PMS1, HMG box domain-containing protein in Gallus gallus [A0A1D5NZ03]

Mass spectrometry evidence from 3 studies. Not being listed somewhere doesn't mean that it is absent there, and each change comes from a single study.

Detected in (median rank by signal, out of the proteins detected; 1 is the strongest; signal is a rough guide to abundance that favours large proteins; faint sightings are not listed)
- liver	#2800 of 5300 (1 study)
- DT40 cells	#3200 of 6100 (1 study)
- bursa of Fabricius (Gallus gallus with Reticuloendotheliosis virus)	#3500 of 5600 (1 study)